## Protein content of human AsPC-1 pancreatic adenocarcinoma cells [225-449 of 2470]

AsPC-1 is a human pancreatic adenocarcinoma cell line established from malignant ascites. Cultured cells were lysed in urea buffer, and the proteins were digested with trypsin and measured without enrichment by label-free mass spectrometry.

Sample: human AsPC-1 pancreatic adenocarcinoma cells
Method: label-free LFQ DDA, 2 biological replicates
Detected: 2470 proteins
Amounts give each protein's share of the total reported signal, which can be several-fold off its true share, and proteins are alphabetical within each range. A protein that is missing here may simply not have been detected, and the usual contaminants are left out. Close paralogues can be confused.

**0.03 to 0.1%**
AARS1
ACAT1
ACLY
ACO2
ACSL5
ACTA1/ACTC1/ACTG2/…
ACTN1
ACTR2
AGR2
AHSA1
AK2
AKR1D1
ANP32A
APRT
ARCN1
ARF1/ARF3
ARHGDIA
ARPC1B
ARPC2
ASL
ATP2A2
ATP5F1C
ATP5PO
BAIAP2L1
BCAP31
BLVRB
CACYBP
CAND1
CANX
CAPNS1
CAPZA1
CAPZA2
CAPZB
CBR1
CCT4
CD55
CEACAM5
CMPK1
COPA
COPB1
COPB2
CORO1B
COTL1
COX4I1
COX5B
CRYZ
CS
CTNND1
CTSD
CYB5B
DARS1
DDB1
DDX17
DECR1
DLD
DSG2
ECH1
ECI1
EEF1B2
EGFR
EIF2S1
EIF2S3/EIF2S3B
EIF3A
EIF3B
EIF3C/EIF3CL
EIF6
ERO1A
ERP29
ETFA
ETFB
ETHE1
FABP5
FASN
FBP1
FKBP1A
FKBP4
FUBP1
FUS
G6PD
GARS1
GART
GCN1
GFPT1
GNB1
GNE
GOT2
GPD2
GPI
GSN
GSS
GSTK1
H3C15/H3-4/H3-3A/…
HADHB
HDGF
HINT1
HMGA1
HMGB2
HNRNPA0
HNRNPAB
HNRNPR
HNRNPUL2
HPRT1
HSPH1
HYOU1
IARS1
IARS2
IDH2
ILF2
IMMT
IMPDH2
ITGA2
ITGB4
JUP
KARS1
KIF5B
KPNB1
KTN1
LASP1
LIMA1
LMO7
LTA4H
MACROH2A1
MARCKS
MATR3
MTCH2
MYH14
MYO1C
NT5E
NUMA1
OLA1
OTUB1
PAICS
PCBP2
PCNA
PDIA6
PDLIM5
PHB2
PPP1CA
PPP2R1A
PRDX2
PRKCSH
PSMA1
PSMA5
PSMA6
PSMA7
PSMD2
PSME1
RAB11B/RAB11A
RAC1/RAC3
RALY
RARS1
RBMX
RCN1
RHOA
RNPEP
RPL10
RPL10A
RPL11
RPL13
RPL13A/RPL13AP3
RPL15
RPL17
RPL23A
RPL27
RPL27A
RPL3
RPL30
RPL32
RPL5
RPL7A
RPL9
RPN1
RPS11
RPS12
RPS13
RPS14
RPS15A
RPS16
RPS18
RPS19
RPS2
RPS20
RPS25
RPS9
RRBP1
RUVBL1
SEPTIN2
SEPTIN7
SEPTIN9
SERPINB1
SERPINH1
SET
SF3B3
SH3BGRL3
SLC25A13
SLC25A24
SND1
SNRPB/SNRPN
SNRPD2
SQSTM1
SRSF1
SRSF3
SSB
SSBP1
SULT1A4
TARS1
TES
TJP2
TMPO
TPD52L2
TST
TUBB2B
TUBB8
TXNDC5
TXNRD1
UBE2N
UBE2V1
UGDH
UQCRC1
UQCRC2
VAT1
VPS35
XPO1
YBX1
YWHAH